== Electron transfer flavoprotein subunit beta (ETFB), Felis catus ==

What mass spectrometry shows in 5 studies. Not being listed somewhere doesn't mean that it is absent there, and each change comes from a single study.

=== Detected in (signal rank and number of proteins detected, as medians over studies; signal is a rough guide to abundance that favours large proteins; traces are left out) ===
heart [#40 of 530 (1 study)]
oocytes [#130 of 3200 (1 study)]
renal cortex [#180 of 2600 (1 study)]
renal medulla [#180 of 2400 (1 study)]
skeletal muscle [#220 of 2100 (1 study)]
adipose tissue [#190 of 350 (1 study)]
brain [#510 of 1300 (1 study)]
connective tissue [#940 of 1800 (1 study)]